Title: PG 18:1_18:2

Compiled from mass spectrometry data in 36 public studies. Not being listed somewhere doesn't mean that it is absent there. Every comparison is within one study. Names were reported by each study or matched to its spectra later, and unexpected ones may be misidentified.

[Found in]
* liver (Mus musculus); 6 studies
* left ventricle (Homo sapiens); 2 studies
* heart (Mus musculus); 2 studies
* ear skin (Mus musculus); 2 studies
* basal ganglia (Mus musculus); 2 studies
* cerebellum (Mus musculus); 2 studies
* cerebral cortex (Mus musculus); 2 studies
* hippocampus (Mus musculus); 2 studies
* hypothalamus (Mus musculus); 2 studies
* medulla (Mus musculus); 2 studies
* midbrain (Mus musculus); 2 studies
* olfactory bulb (Mus musculus); 2 studies
* pons (Mus musculus); 2 studies
* thalamus (Mus musculus); 2 studies
* bulb (Allium sativum); 1 study
* Abram cells (Canis lupus familiaris); 1 study
* Angus cells (Canis lupus familiaris); 1 study
* Bliley cells (Canis lupus familiaris); 1 study
* CML6M cells (Canis lupus familiaris); 1 study
* CMT12 cells (Canis lupus familiaris); 1 study
* CMT27 cells (Canis lupus familiaris); 1 study
* Cindy-HSA cells (Canis lupus familiaris); 1 study
* D17 cells (Canis lupus familiaris); 1 study
* DH82 cells (Canis lupus familiaris); 1 study
* Den-HSA cells (Canis lupus familiaris); 1 study
* Gracie cells (Canis lupus familiaris); 1 study
* HMPOS cells (Canis lupus familiaris); 1 study
* Jones cells (Canis lupus familiaris); 1 study
* McKinley cells (Canis lupus familiaris); 1 study
* Nike cells (Canis lupus familiaris); 1 study
* OS24 cells (Canis lupus familiaris); 1 study
* OSA8 cells (Canis lupus familiaris); 1 study
* PARKS cells (Canis lupus familiaris); 1 study
* SB cells (Canis lupus familiaris); 1 study
* STSA-1 cells (Canis lupus familiaris); 1 study
* Tyler1 cells (Canis lupus familiaris); 1 study
* Tyler2 cells (Canis lupus familiaris); 1 study
* Yamane cells (Canis lupus familiaris); 1 study
* skeletal muscle (Danio rerio); 1 study
* head (Drosophila melanogaster); 1 study
* fruit (Fragaria x ananassa); 1 study
* HEK293 cells (Homo sapiens); 1 study
* K562 cells (Homo sapiens); 1 study
* tongue (Homo sapiens); 1 study
* blood plasma (Homo sapiens); 1 study
* intestinal lumen (Homo sapiens); 1 study
* A549 cells (Homo sapiens); 1 study
* A549 cells (Homo sapiens with Rickettsia parkeri); 1 study
* MIA PaCa-2 cells (Homo sapiens); 1 study
* PANC-1 cells (Homo sapiens); 1 study
* Hep3B cells (Homo sapiens); 1 study
* RCC4 cells (Homo sapiens); 1 study
* leaf (Lactuca sativa); 1 study
* adrenal gland (Mus musculus); 1 study
* brown adipose tissue (Mus musculus); 1 study
* kidney (Mus musculus); 1 study
* skeletal muscle (Mus musculus); 1 study
* small intestine (Mus musculus); 1 study
* testis (Mus musculus); 1 study
* white adipose tissue (Mus musculus); 1 study
* lung airways (Mus musculus); 1 study
* lung (Mus musculus); 1 study
* lung (Mus musculus with Mycobacterium tuberculosis); 1 study
* adipose tissue (Mus musculus); 1 study
* inguinal adipose tissue (Mus musculus); 1 study
* perigonadal adipose tissue (Mus musculus); 1 study
* liver tumor (Mus musculus); 1 study
* bone marrow-derived macrophages (Mus musculus); 1 study
* CD8+ T cells (Mus musculus); 1 study
* cultured cells (Mycoplasma mycoides); 1 study
* spleen (Myotis lucifugus); 1 study
* spleen (Myotis lucifugus with Pseudogymnoascus destructans); 1 study
* leaf (Ocimum basilicum); 1 study

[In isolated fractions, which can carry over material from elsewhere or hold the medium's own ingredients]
* heart, mitochondria (Mus musculus); 1 study
* skeletal muscle, mitochondria (Mus musculus); 1 study

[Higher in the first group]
* low-fiber purified diet vs chow, both with anti-PD-1 [serum of female C57BL/6J mice bearing subcutaneous tumors]: 6.5x (n=8)
* LPS plus IFNγ vs untreated [bone marrow-derived macrophages from mice]: 12x (n=4)
* G6pd knockout vs G6pd control [activated splenic naive CD8+ T cells from male C57BL/6J mice, cultured with anti-CD3, anti-CD28 and IL-2 for 24 h]: 4.5x (n=3)
* transverse aortic constriction vs sham, in Pla2g6 wild-type mice [hearts of adult male C57BL/6J mice]: 1.8x (n=4)
* 1000 nM methotrexate (24 h) vs vehicle [human K562 cells]: 1.9x (n=10)
* Fads2 knockout vs wild type [liver of 8-10 week old male C57BL/6J mice]: 3.6x (n=3)
* chronic 10% CCl4 vs olive oil control [liver of adult male mice]: 2.5x (n=6)
* LPS (24 h) vs vehicle [liver of pregnant mice at gestational day 17]: 1.5x (n=7)
* gemcitabine-resistant vs control [human Panc1 pancreatic ductal adenocarcinoma cells]: 3.2x (n=3)
* Fads2 knockout vs wild type [testis of 8-10 week old male C57BL/6J mice]: 9.9x (n=3)

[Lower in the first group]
* cardiomyocyte-specific Pla2g6 knockout vs wild type, both after transverse aortic constriction [hearts of adult male C57BL/6J mice]: 1.5x (n=5)

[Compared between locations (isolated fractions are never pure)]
* cerebellum vs cerebral cortex, both 16 weeks old [Mus musculus]: 1.6x higher (n=16)